Title: Smim24 (Small integral membrane protein 24) in Mus musculus

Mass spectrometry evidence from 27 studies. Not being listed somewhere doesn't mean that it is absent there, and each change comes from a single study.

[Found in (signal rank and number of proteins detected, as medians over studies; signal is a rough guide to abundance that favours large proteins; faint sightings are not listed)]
* intestine: #950 of 7600 (3 studies, 640 to 1300)
* small intestine epithelium: #770 of 4200 (2 studies, 390 to 1100)
* small intestine: #1600 of 6000 (2 studies, 660 to 2500)
* ileum: #1700 of 6100 (1 study)
* intestinal organoids: #1500 of 4400 (2 studies, 460 to 2600)
* jejunum: #2000 of 5400 (3 studies, 1100 to 2500)
* kidney: #2900 of 7000 (8 studies, middle half 2400 to 3400)
* kidney tubules: #4400 of 6600 (1 study)
* intestinal epithelial cells: #4700 of 7300 (1 study)
* colon epithelial cells: #5100 of 7700 (1 study)
* testis: #5900 of 9500 (2 studies, 5500 to 6400)
* liver: #7200 of 11000 (1 study)

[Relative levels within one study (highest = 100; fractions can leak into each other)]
* kidney 100, liver 20, brain 19
* small intestine 100, kidney 24

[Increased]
* intestinal epithelial cells isolated from the colon of mice | wild-type Citrobacter rodentium infection vs uninfected | 1.4-fold (n=2)
* mini-gut organoids grown from mouse Lgr5+ intestinal stem cells in Matrigel | differentiated enterocyte-like state (Wnt inhibition with IWP-2) vs crypt-like state (Wnt stimulation with CHIR99021) | 710-fold (n=3)
* mini-gut organoids grown in Matrigel from mouse Lgr5+ intestinal stem cells | differentiated (Wnt inhibition, IWP-2) vs crypt-like (Wnt stimulation, CHIR99021) | 720-fold (n=3)
* kidney of C57BL/6J mice | 4 weeks vs 1 week of age | 3.4-fold (n=10)
* small intestinal crypts of young mice | dietary restriction vs ad libitum feeding | 2-fold (n=4)

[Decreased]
* kidney of adult male C57BL/6 mice | sepsis-associated acute kidney injury vs sepsis without kidney injury, both 24 h after LPS | 1.9-fold (n=6)
* kidney of male mice | ischemia-reperfusion injury vs sham, both on control diet | 2.6-fold (n=3)
* kidney of male mice | ischemia-reperfusion injury vs sham, both on methionine-deprived diet | 2-fold (n=3)
* kidney of mice with hepatocyte-specific Uox deletion and control mice | liver-specific Uox knockout vs control | 2.2-fold (n=6)
* testes of adult mice | Mov10l1 conditional knockout vs littermate control | 4.9-fold (n=5)
* testes of postnatal day 14 mice | Stra8-Cre Rnu11 (U11 snRNA) knockout vs control | 2-fold (n=3)

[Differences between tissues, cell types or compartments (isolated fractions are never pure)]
* Mus musculus | kidney vs brain | 5.3-fold higher (n=2)
* Mus musculus | Lgr5-high cells vs Lgr5-low cells | 3-fold lower (n=12)
* Mus musculus | epithelial cell-enriched fraction vs whole jejunum tissue | 1.8-fold higher (n=9)

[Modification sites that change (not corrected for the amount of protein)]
* S109 and/or S110 phosphorylation (Q0VG18): mouse Ba/F3 pro-B cells expressing JAK2 V617F | Ybx1 shRNA knockdown vs non-targeting shRNA | 1.5-fold higher (n=4)